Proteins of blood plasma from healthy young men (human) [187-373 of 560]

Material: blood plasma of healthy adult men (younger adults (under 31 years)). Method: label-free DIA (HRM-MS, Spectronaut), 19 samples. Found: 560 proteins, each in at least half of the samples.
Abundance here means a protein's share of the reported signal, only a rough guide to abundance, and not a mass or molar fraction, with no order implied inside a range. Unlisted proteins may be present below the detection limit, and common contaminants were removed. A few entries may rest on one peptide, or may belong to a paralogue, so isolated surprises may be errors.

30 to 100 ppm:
• ACTA2/ACTG2
• ACTN1
• ADIPOQ
• AIF1L
• APOC4
• APOF
• ARHGDIB
• ATAD2
• ATG5
• ATP2A2
• ATP5F1A
• B2M
• BAZ2B
• BCHE
• BTD
• C8B
• CALM1
• CALR
• CD9
• CETP
• CFD
• CFHR2
• CFP
• COL18A1
• COL6A3
• COLEC11
• COMP
• CORO1A
• CPB2
• CPN1
• CPN2
• DBH
• DHX29
• F13A1
• F13B
• F9
• FBLN1
• FBN3
• FCN2
• FERMT3
• FETUB
• FLNA
• FXN
• GAPDH
• GGH
• GP1BA
• GP1BB
• GPATCH8
• GPLD1
• GPX3
• HABP2
• HLA-B
• IGF2
• IGFBP3
• IGKV1-17
• IGKV1D-16
• IGLV3-1
• IGLV6-57
• INHBC
• ITGA2B
• ITIH3
• LBP
• LCAT
• LPA
• LTF
• LUM
• MACF1
• N4BP3
• OAF
• PFN1
• PGK1
• PLTP
• PNP
• PNPLA8
• POLA1
• PON3
• POSTN
• PRG4
• PTGDS
• PTPRJ
• RAP1B
• RYR2
• SAA1
• SELENOP
• SERPINA5
• SERPINA7
• SHBG
• SYNM
• TAGLN2
• TALDO1
• THBS1
• TLN1
• TMEM38A
• TMSB4X
• TPM4
• TUBA1B
• USP16
• VIM
• VPS13A
• WDR87
• YWHAQ
• YWHAZ

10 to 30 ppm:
• ABI1
• ACTG1
• ALDOA
• ANG
• ATP9A
• BLTP2
• BRD10
• CA1
• CAP1
• CD14
• CD44
• CDH1
• CDH5
• CFHR4
• CFHR5
• CFL1
• CHL1
• CLIC1
• CNDP1
• CORO1C
• CST3
• DEFA1/DEFA3
• DNAH12
• DNAJC18
• DOK7
• EFEMP1
• EIF5A
• EPS8L1
• F5
• GPR156
• HBD
• HGFAC
• IDH2
• IGF1
• IGFBP4
• IGLL1
• INF2
• ITGB3
• LCP1
• LDHA
• LDHB
• LGALS3BP
• LYZ
• MASP1
• MASP2
• MBL2
• MED13
• MENT
• MMP2
• MSN
• MST1
• MST1L
• MYH15
• MYL12B/MYL12A
• MYL6
• PCCA
• PDE4DIP
• PIGR
• PLEK
• PRDX2
• PROC
• PROZ
• PZP
• QSOX1
• RSU1
• S100A8
• SCEL
• SELL
• SERPINA10
• SLC25A16
• SPP2
• TGFBI
• TRDN
• TUBA4A
• USE1
• VASP
• VCL
• VCP
• VWF
• WDR1
• WDR74
• WFDC3
• YWHAE
• ZNF804B
• ZYX